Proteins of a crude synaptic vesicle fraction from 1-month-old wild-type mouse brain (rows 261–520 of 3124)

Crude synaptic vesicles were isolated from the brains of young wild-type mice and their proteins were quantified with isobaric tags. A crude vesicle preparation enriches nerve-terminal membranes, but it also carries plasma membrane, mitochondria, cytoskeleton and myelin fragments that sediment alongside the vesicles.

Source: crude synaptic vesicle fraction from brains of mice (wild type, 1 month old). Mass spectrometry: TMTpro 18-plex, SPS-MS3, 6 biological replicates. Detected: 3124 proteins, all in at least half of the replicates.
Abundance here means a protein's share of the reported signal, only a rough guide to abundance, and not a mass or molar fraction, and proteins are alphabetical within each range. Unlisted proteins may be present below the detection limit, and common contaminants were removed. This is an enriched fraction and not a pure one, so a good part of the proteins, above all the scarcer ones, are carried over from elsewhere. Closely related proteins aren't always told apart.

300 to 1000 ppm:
gene,accession,protein_name,known_location
Aars1,Q8BGQ7,"Alanine--tRNA ligase, cytoplasmic",cytoplasm and nucleus
Abr,Q5SSL4,Active breakpoint cluster region-related protein,cell projection and dendritic spine
Acot7,Q91V12,Cytosolic acyl coenzyme A thioester hydrolase,cytoplasm and cytosol
Acox1,Q9R0H0,Peroxisomal acyl-coenzyme A oxidase 1,peroxisome
Adam22,Q9R1V6,Disintegrin and metalloproteinase domain-containing protein 22,cell membrane and cell projection
Adam23,Q9R1V7,Disintegrin and metalloproteinase domain-containing protein 23,cell membrane and secreted
Add1,Q9QYC0,Alpha-adducin,cytoplasm and cytoskeleton
Afg3l2,Q8JZQ2,Mitochondrial inner membrane m-AAA protease component AFG3L2,mitochondrion
Ak1,Q9R0Y5,Adenylate kinase isoenzyme 1,cytoplasm
Akap5,D3YVF0,A-kinase anchor protein 5,postsynaptic recycling endosome membrane and cell projection
Alcam,Q61490,CD166 antigen,cell membrane and cell projection
Aldh1a1,P24549,Aldehyde dehydrogenase 1A1,cytoplasm and cytosol
Aldh7a1,Q9DBF1,Alpha-aminoadipic semialdehyde dehydrogenase,cytoplasm and cytosol
Anks1b,Q8BIZ1,Ankyrin repeat and sterile alpha motif domain-containing protein 1B,cytoplasm and nucleus
Ap3b2,Q9JME5,AP-3 complex subunit beta-2,cytoplasmic vesicle and clathrin-coated vesicle membrane
Ap3d1,O54774,AP-3 complex subunit delta-1,cytoplasm and Golgi
Arhgdia,Q99PT1,Rho GDP-dissociation inhibitor 1,cytoplasm
Asrgl1,Q8C0M9,Isoaspartyl peptidase/L-asparaginase,cytoplasm
Astn1,Q61137,Astrotactin-1,cell membrane and perikaryon
Atl1,Q8BH66,Atlastin-1,endoplasmic reticulum and Golgi
Atp1b2,P14231,Sodium/potassium-transporting ATPase subunit beta-2,cell membrane
Atp5mf,P56135,"ATP synthase F(0) complex subunit f, mitochondrial",mitochondrion
Atp6v1d,P57746,V-type proton ATPase subunit D,membrane and cytoplasmic vesicle
Atp6v1f,Q9D1K2,V-type proton ATPase subunit F,cytoplasmic vesicle and secretory vesicle
Bcas1,Q80YN3,Breast carcinoma-amplified sequence 1 homolog,cytoplasm
Bdh1,Q80XN0,"D-beta-hydroxybutyrate dehydrogenase, mitochondrial",mitochondrion
Bpnt1,Q9Z0S1,"3'(2'),5'-bisphosphate nucleotidase 1",
Brsk1,Q5RJI5,Serine/threonine-protein kinase BRSK1,cytoplasm and nucleus
Bsg,P18572,Basigin,cell membrane and photoreceptor inner segment
Ca2,P00920,Carbonic anhydrase 2,cytoplasm and cell membrane
Cacna2d3,Q9Z1L5,Voltage-dependent calcium channel subunit alpha-2/delta-3,membrane
Cadm3,Q99N28,Cell adhesion molecule 3,cell membrane and cell junction
Camk2g,Q923T9,Calcium/calmodulin-dependent protein kinase type II subunit gamma,sarcoplasmic reticulum membrane
Cap1,P40124,Adenylyl cyclase-associated protein 1,cell membrane
Capza2,P47754,F-actin-capping protein subunit alpha-2,
Caskin1,Q6P9K8,Caskin-1,cytoplasm
Cct2,P80314,T-complex protein 1 subunit beta,cytoplasm
Cct4,P80315,T-complex protein 1 subunit delta,cytoplasm and melanosome
Cct5,P80316,T-complex protein 1 subunit epsilon,cytoplasm and cytoskeleton
Cct7,P80313,T-complex protein 1 subunit eta,cytoplasm
Cct8,P42932,T-complex protein 1 subunit theta,cytoplasm and cytoskeleton
Cd47,Q61735,Leukocyte surface antigen CD47,cell membrane
Cdh2,P15116,Cadherin-2,cell membrane and sarcolemma
Cend1,Q9JKC6,Cell cycle exit and neuronal differentiation protein 1,membrane
Cisd1,Q91WS0,CDGSH iron-sulfur domain-containing protein 1,mitochondrion
Clasp2,Q8BRT1,CLIP-associating protein 2,cytoplasm and cytoskeleton
Cldn11,Q60771,Claudin-11,cell junction and tight junction
Cmpk1,Q9DBP5,UMP-CMP kinase,nucleus and cytoplasm
Cndp2,Q9D1A2,Cytosolic non-specific dipeptidase,cytoplasm
Cntnap1,O54991,Contactin-associated protein 1,membrane and cell junction
Cox4i1,P19783,"Cytochrome c oxidase subunit 4 isoform 1, mitochondrial",mitochondrion
Cox5a,P12787,"Cytochrome c oxidase subunit 5A, mitochondrial",mitochondrion
Cox5b,P19536,"Cytochrome c oxidase subunit 5B, mitochondrial",mitochondrion
Cpe,Q00493,Carboxypeptidase E,cytoplasmic vesicle and secretory vesicle
Cplx1,P63040,Complexin-1,cytoplasm and cytosol
Cpne6,Q9Z140,Copine-6,cytoplasm and cell membrane
Crym,O54983,Ketimine reductase mu-crystallin,cytoplasm
Csnk2a1,Q60737,Casein kinase II subunit alpha,nucleus
Ctnna1,P26231,Catenin alpha-1,cytoplasm and cytoskeleton
Ctsd,P18242,Cathepsin D,lysosome and melanosome
Cul5,Q9D5V5,Cullin-5,nucleus
Cyc1,Q9D0M3,"Cytochrome c1, heme protein, mitochondrial",mitochondrion
Cyfip1,Q7TMB8,Cytoplasmic FMR1-interacting protein 1,cytoplasm and perinuclear region
Cyp46a1,Q9WVK8,Cholesterol 24-hydroxylase,endoplasmic reticulum and microsome membrane
Dbn1,Q9QXS6,Drebrin,cytoplasm and cell projection
Dclk1,Q9JLM8,Serine/threonine-protein kinase DCLK1,
Dctn1,O08788,Dynactin subunit 1,cytoplasm and cytoskeleton
Dctn2,Q99KJ8,Dynactin subunit 2,cytoplasm and cytoskeleton
Ddah1,Q9CWS0,"N(G),N(G)-dimethylarginine dimethylaminohydrolase 1",
Ddx3x,Q62167,ATP-dependent RNA helicase DDX3X,cell membrane and nucleus
Dlgap1,Q9D415,Disks large-associated protein 1,cell membrane and postsynaptic density
Dlgap3,Q6PFD5,Disks large-associated protein 3,cell membrane and postsynaptic density
Dlst,Q9D2G2,"Dihydrolipoyllysine-residue succinyltransferase component of 2-oxoglutarate dehydrogenase complex, mitochondrial",mitochondrion and nucleus
Dnaja1,P63037,DnaJ homolog subfamily A member 1,membrane and cytoplasm
Dnaja2,Q9QYJ0,DnaJ homolog subfamily A member 2,membrane
Dnajc5,P60904,DnaJ homolog subfamily C member 5,cytoplasm and cytosol
Dnajc6,Q80TZ3,Auxilin,cytoplasmic vesicle and clathrin-coated vesicle
Dnm3,Q8BZ98,Dynamin-3,cytoplasm and cytoskeleton
Dpp10,Q6NXK7,Inactive dipeptidyl peptidase 10,cell membrane
Dpysl4,O35098,Dihydropyrimidinase-related protein 4,cytoplasm
Dst,Q91ZU6,Dystonin,cytoplasm and cytoskeleton
Dync1li1,Q8R1Q8,Cytoplasmic dynein 1 light intermediate chain 1,cytoplasm and chromosome
Eef1g,Q9D8N0,Elongation factor 1-gamma,
Ehd1,Q9WVK4,EH domain-containing protein 1,recycling endosome membrane and early endosome membrane
Ehd3,Q9QXY6,EH domain-containing protein 3,recycling endosome membrane and cell membrane
Emc1,Q8C7X2,ER membrane protein complex subunit 1,endoplasmic reticulum
Enpp6,Q8BGN3,Glycerophosphocholine cholinephosphodiesterase ENPP6,cell membrane
Epb41l1,Q9Z2H5,Band 4.1-like protein 1,cytoplasm and cytoskeleton
Epb41l2,O70318,Band 4.1-like protein 2,cytoplasm and cytoskeleton
Etfa,Q99LC5,"Electron transfer flavoprotein subunit alpha, mitochondrial",mitochondrion
Ezr,P26040,Ezrin,apical cell membrane and cell projection
Flot1,O08917,Flotillin-1,cell membrane and endosome
Flot2,Q60634,Flotillin-2,cell membrane and membrane
Fscn1,Q61553,Fascin,cytoplasm and cytosol
Fyn,P39688,Tyrosine-protein kinase Fyn,cytoplasm and nucleus
Ganab,Q8BHN3,Neutral alpha-glucosidase AB,endoplasmic reticulum and Golgi
Gda,Q9R111,Guanine deaminase,
Gdap1l1,Q8VE33,Ganglioside-induced differentiation-associated protein 1-like 1,
Gnaz,O70443,Guanine nucleotide-binding protein G(z) subunit alpha,membrane
Gnb5,P62881,Guanine nucleotide-binding protein subunit beta-5,membrane
Gpd1,P13707,"Glycerol-3-phosphate dehydrogenase [NAD(+)], cytoplasmic",cytoplasm
Gpm6a,P35802,Neuronal membrane glycoprotein M6-a,cell membrane and cell projection
Gpr158,Q8C419,Metabotropic glycine receptor,cell membrane and postsynaptic cell membrane
Gria1,P23818,Glutamate receptor 1,cell membrane and endoplasmic reticulum
Gria3,Q9Z2W9,Glutamate receptor 3,cell membrane and postsynaptic cell membrane
Grin1,P35438,"Glutamate receptor ionotropic, NMDA 1",cell membrane and postsynaptic cell membrane
Grm3,Q9QYS2,Metabotropic glutamate receptor 3,cell membrane
Gstm1,P10649,Glutathione S-transferase Mu 1,cytoplasm
Gstm5,P48774,Glutathione S-transferase Mu 5,cytoplasm
Hadhb,Q99JY0,"Trifunctional enzyme subunit beta, mitochondrial",mitochondrion and endoplasmic reticulum
Hba,P01942,Hemoglobin subunit alpha,
Hip1r,Q9JKY5,Huntingtin-interacting protein 1-related protein,cytoplasm and perinuclear region
Homer1,Q9Z2Y3,Homer protein homolog 1,cytoplasm and postsynaptic density
Hpcal1,P62748,Hippocalcin-like protein 1,membrane
Hprt1,P00493,Hypoxanthine-guanine phosphoribosyltransferase,cytoplasm
Hsd17b4,P51660,Peroxisomal multifunctional enzyme type 2,peroxisome
Hspa4l,P48722,Heat shock 70 kDa protein 4L,cytoplasm and nucleus
Hspe1,Q64433,"10 kDa heat shock protein, mitochondrial",mitochondrion
Hyou1,Q9JKR6,Hypoxia up-regulated protein 1,endoplasmic reticulum
Idh1,O88844,Isocitrate dehydrogenase [NADP] cytoplasmic,cytoplasm and cytosol
Idh2,P54071,"Isocitrate dehydrogenase [NADP], mitochondrial",mitochondrion
Idh3g,P70404,"Isocitrate dehydrogenase [NAD] subunit gamma 1, mitochondrial",mitochondrion
Igsf8,Q8R366,Immunoglobulin superfamily member 8,cell membrane
Ipo5,Q8BKC5,Importin-5,cytoplasm and nucleus
Iqsec1,Q8R0S2,IQ motif and SEC7 domain-containing protein 1,cytoplasm and nucleus
Kalrn,A2CG49,Kalirin,cytoplasm and cytoskeleton
Kcnab2,P62482,Voltage-gated potassium channel subunit beta-2,cytoplasm and membrane
Kif5c,P28738,Kinesin heavy chain isoform 5C,cytoplasm and cytoskeleton
Kpnb1,P70168,Importin subunit beta-1,cytoplasm and nucleus
Ktn1,Q61595,Kinectin,endoplasmic reticulum
Lancl2,Q9JJK2,LanC-like protein 2,nucleus and cytoplasm
Lrpprc,Q6PB66,"Leucine-rich PPR motif-containing protein, mitochondrial",mitochondrion and nucleus
Lrrc7,Q80TE7,Leucine-rich repeat-containing protein 7,cytoplasm and postsynaptic density
Lrrc8a,Q80WG5,Volume-regulated anion channel subunit LRRC8A,cell membrane and lysosome
Mag,P20917,Myelin-associated glycoprotein,cell membrane and membrane raft
Maoa,Q64133,Amine oxidase [flavin-containing] A,mitochondrion
Map2k1,P31938,Dual specificity mitogen-activated protein kinase kinase 1,cytoplasm and cytoskeleton
Map4,P27546,Microtubule-associated protein 4,cytoplasm and cytoskeleton
Mapk1,P63085,Mitogen-activated protein kinase 1,cytoplasm and cytoskeleton
Mapre1,Q61166,Microtubule-associated protein RP/EB family member 1,cytoplasm and cytoskeleton
Mapre2,Q8R001,Microtubule-associated protein RP/EB family member 2,cytoplasm and cytoskeleton
Mapre3,Q6PER3,Microtubule-associated protein RP/EB family member 3,cytoplasm and cytoskeleton
Me3,Q8BMF3,"NADP-dependent malic enzyme, mitochondrial",mitochondrion
Mink1,Q9JM52,Misshapen-like kinase 1,cytoplasm and postsynaptic density
Mpp2,Q9WV34,MAGUK p55 subfamily member 2,cell projection and dendrite
Mpst,Q99J99,3-mercaptopyruvate sulfurtransferase,cytoplasm and mitochondrion
Msn,P26041,Moesin,cell membrane and cytoplasm
Myh9,Q8VDD5,Myosin-9,cytoplasm and cytoskeleton
Myo18a,Q9JMH9,Unconventional myosin-XVIIIa,Golgi and cytoplasm
Myo6,Q64331,Unconventional myosin-VI,Golgi and nucleus
Napa,Q9DB05,Alpha-soluble NSF attachment protein,cell membrane
Ncl,P09405,Nucleolin,nucleus and nucleolus
Ndufa12,Q7TMF3,NADH dehydrogenase [ubiquinone] 1 alpha subcomplex subunit 12,mitochondrion
Ndufa13,Q9ERS2,NADH dehydrogenase [ubiquinone] 1 alpha subcomplex subunit 13,mitochondrion and nucleus
Ndufa4,Q62425,Cytochrome c oxidase subunit NDUFA4,mitochondrion
Ndufa5,Q9CPP6,NADH dehydrogenase [ubiquinone] 1 alpha subcomplex subunit 5,mitochondrion
Ndufa6,Q9CQZ5,NADH dehydrogenase [ubiquinone] 1 alpha subcomplex subunit 6,mitochondrion
Ndufb11,O09111,"NADH dehydrogenase [ubiquinone] 1 beta subcomplex subunit 11, mitochondrial",mitochondrion
Ndufb7,Q9CR61,NADH dehydrogenase [ubiquinone] 1 beta subcomplex subunit 7,mitochondrion
Ndufs3,Q9DCT2,"NADH dehydrogenase [ubiquinone] iron-sulfur protein 3, mitochondrial",mitochondrion
Ndufv1,Q91YT0,"NADH dehydrogenase [ubiquinone] flavoprotein 1, mitochondrial",mitochondrion
Ndufv2,Q9D6J6,"NADH dehydrogenase [ubiquinone] flavoprotein 2, mitochondrial",mitochondrion
Negr1,Q80Z24,Neuronal growth regulator 1,cell membrane
Nf1,Q04690,Neurofibromin,nucleus and nucleolus
Nfasc,Q810U3,Neurofascin,cell membrane
Ngef,Q8CHT1,Ephexin-1,cytoplasm and membrane
Nherf1,P70441,Na(+)/H(+) exchange regulatory cofactor NHE-RF1,cytoplasm and apical cell membrane
Nme2,Q01768,Nucleoside diphosphate kinase B,cytoplasm and cell projection
Nomo1,Q6GQT9,BOS complex subunit NOMO1,endoplasmic reticulum
Nptn,P97300,Neuroplastin,cell membrane and postsynaptic density
Nrxn1,Q9CS84,Neurexin-1,presynaptic cell membrane
Ola1,Q9CZ30,Obg-like ATPase 1,cytoplasm and nucleus
Otub1,Q7TQI3,Ubiquitin thioesterase OTUB1,cytoplasm
Oxr1,Q4KMM3,Oxidation resistance protein 1,mitochondrion and nucleus
Pak1,O88643,Serine/threonine-protein kinase PAK 1,cytoplasm and cell junction
Pals2,Q9JLB0,Protein PALS2,membrane
Park7,Q99LX0,Parkinson disease protein 7 homolog,cell membrane and cytoplasm
Pcyox1,Q9CQF9,Prenylcysteine oxidase 1,lysosome
Pde2a,Q922S4,"cGMP-dependent 3',5'-cyclic phosphodiesterase",cytoplasm and mitochondrion
Pdha1,P35486,"Pyruvate dehydrogenase E1 component subunit alpha, somatic form, mitochondrial",mitochondrion
Pdia6,Q922R8,Protein disulfide-isomerase A6,endoplasmic reticulum and cell membrane
Pea15,Q62048,Astrocytic phosphoprotein PEA-15,cytoplasm
Pfkl,P12382,"ATP-dependent 6-phosphofructokinase, liver type",cytoplasm
Pfn1,P62962,Profilin-1,cytoplasm and cytoskeleton
Pfn2,Q9JJV2,Profilin-2,cytoplasm and cytoskeleton
Pgd,Q9DCD0,"6-phosphogluconate dehydrogenase, decarboxylating",cytoplasm
Pgm1,Q9D0F9,Phosphoglucomutase-1,cytoplasm
Phyhipl,Q8BGT8,Phytanoyl-CoA hydroxylase-interacting protein-like,
Pitpna,P53810,Phosphatidylinositol transfer protein alpha isoform,cytoplasm and nucleus
Plxna4,Q80UG2,Plexin-A4,cell membrane
Por,P37040,NADPH--cytochrome P450 reductase,endoplasmic reticulum
Ppa1,Q9D819,Inorganic pyrophosphatase,cytoplasm
Ppfia3,P60469,Liprin-alpha-3,cytoplasm and cytoplasmic vesicle
Ppid,Q9CR16,Peptidyl-prolyl cis-trans isomerase D,cytoplasm and nucleus
Prkaca,P05132,cAMP-dependent protein kinase catalytic subunit alpha,cytoplasm and cell membrane
Prkar2a,P12367,cAMP-dependent protein kinase type II-alpha regulatory subunit,cytoplasm and cell membrane
Prxl2a,Q9CYH2,Peroxiredoxin-like 2A,cytoplasm and secreted
Psat1,Q99K85,Phosphoserine aminotransferase,
Psd3,Q2PFD7,PH and SEC7 domain-containing protein 3,cell membrane and cell projection
Ptprd,Q64487,Receptor-type tyrosine-protein phosphatase delta,membrane
Rab11b,P46638,Ras-related protein Rab-11B,recycling endosome membrane and cytoplasmic vesicle
Rala,P63321,Ras-related protein Ral-A,cell membrane and cleavage furrow
Rapgef4,Q9EQZ6,Rap guanine nucleotide exchange factor 4,cytoplasm and membrane
Rasal1,Q9Z268,RasGAP-activating-like protein 1,
Rgs6,Q9Z2H2,Regulator of G-protein signaling 6,cytoplasm and cytosol
Rhoa,Q9QUI0,Transforming protein RhoA,cell membrane and cytoplasm
Rims1,Q99NE5,Regulating synaptic membrane exocytosis protein 1,cell membrane and synapse
Rpl4,Q9D8E6,Large ribosomal subunit protein uL4,cytoplasm
Rpl6,P47911,Large ribosomal subunit protein eL6,cytoplasm and cytosol
Rplp0,P14869,Large ribosomal subunit protein uL10,nucleus and cytoplasm
Rplp2,P99027,Large ribosomal subunit protein P2,
Rpn2,Q9DBG6,Dolichyl-diphosphooligosaccharide--protein glycosyltransferase subunit 2,endoplasmic reticulum
Rps3,P62908,Small ribosomal subunit protein uS3,cytoplasm and nucleus
Ryr2,E9Q401,Ryanodine receptor 2,sarcoplasmic reticulum membrane
S100b,P50114,Protein S100-B,cytoplasm and nucleus
Scai,Q8C8N2,Protein SCAI,membrane and nucleus
Scrn1,Q9CZC8,Secernin-1,cytoplasm
Sdhb,Q9CQA3,"Succinate dehydrogenase [ubiquinone] iron-sulfur subunit, mitochondrial",mitochondrion
Septin4,P28661,Septin-4,cytoplasm and cell projection
Septin8,Q8CHH9,Septin-8,cytoplasm and cytoskeleton
Septin9,Q80UG5,Septin-9,cytoplasm and cytoskeleton
Sfxn5,Q925N0,Sideroflexin-5,mitochondrion
Sgip1,Q8VD37,SH3-containing GRB2-like protein 3-interacting protein 1,membrane and clathrin-coated pit
Shank1,D3YZU1,SH3 and multiple ankyrin repeat domains protein 1,cytoplasm and synapse
Shank2,Q80Z38,SH3 and multiple ankyrin repeat domains protein 2,apical cell membrane and cytoplasm
Shank3,Q4ACU6,SH3 and multiple ankyrin repeat domains protein 3,cytoplasm and synapse
Sirpa,P97797,Tyrosine-protein phosphatase non-receptor type substrate 1,membrane
Slc12a2,P55012,Solute carrier family 12 member 2,basolateral cell membrane
Slc1a4,O35874,Neutral amino acid transporter A,membrane and melanosome
Slc25a1,Q8JZU2,"Tricarboxylate transport protein, mitochondrial",mitochondrion
Slc25a11,Q9CR62,Mitochondrial 2-oxoglutarate/malate carrier protein,mitochondrion
Slc4a10,Q5DTL9,Sodium-driven chloride bicarbonate exchanger,basolateral cell membrane and apical cell membrane
Slc6a11,P31650,Sodium- and chloride-dependent GABA transporter 3,cell membrane
Slc6a17,Q8BJI1,Sodium-dependent neutral amino acid transporter SLC6A17,cytoplasmic vesicle and secretory vesicle
Snca,O55042,Alpha-synuclein,cytoplasm and membrane
Sptb,P15508,"Spectrin beta chain, erythrocytic",cytoplasm and cytoskeleton
Suclg1,Q9WUM5,"Succinate--CoA ligase [ADP/GDP-forming] subunit alpha, mitochondrial",mitochondrion
Sv2b,Q8BG39,Synaptic vesicle glycoprotein 2B,cytoplasmic vesicle and secretory vesicle
Syne1,Q6ZWR6,Nesprin-1,nucleus and cytoplasm
Tagln3,Q9R1Q8,Transgelin-3,
Tcp1,P11983,T-complex protein 1 subunit alpha,cytoplasm and cytosol
Tf,Q921I1,Serotransferrin,secreted
Thy1,P01831,Thy-1 membrane glycoprotein,cell membrane
Tmod2,Q9JKK7,Tropomodulin-2,cytoplasm and cytoskeleton
Tpm3,P21107,Tropomyosin alpha-3 chain,cytoplasm and cytoskeleton
Tpp2,Q64514,Tripeptidyl-peptidase 2,cytoplasm and nucleus
Tppp,Q7TQD2,Tubulin polymerization-promoting protein,Golgi and cytoplasm
Trio,Q0KL02,Triple functional domain protein,cytoplasm and cell projection
Ttc7b,E9Q6P5,Tetratricopeptide repeat protein 7B,cytoplasm and cytosol
Uggt1,Q6P5E4,UDP-glucose:glycoprotein glucosyltransferase 1,endoplasmic reticulum
Unc13a,Q4KUS2,Protein unc-13 homolog A,cytoplasm and cell membrane
Uqcrb,Q9D855,Cytochrome b-c1 complex subunit 7,mitochondrion
Uqcrfs1,Q9CR68,"Cytochrome b-c1 complex subunit Rieske, mitochondrial",mitochondrion
Usp5,P56399,Ubiquitin carboxyl-terminal hydrolase 5,cytoplasm and stress granule
Vamp2,P63044,Vesicle-associated membrane protein 2,cytoplasmic vesicle and secretory vesicle
Vapa,Q9WV55,Vesicle-associated membrane protein-associated protein A,endoplasmic reticulum and cell membrane
Vcl,Q64727,Vinculin,cell membrane and cell junction
Wdr1,O88342,WD repeat-containing protein 1,cytoplasm and cytoskeleton
Yars1,Q91WQ3,"Tyrosine--tRNA ligase, cytoplasmic",cytoplasm and nucleus
Ywhab,Q9CQV8,14-3-3 protein beta/alpha,cytoplasm and melanosome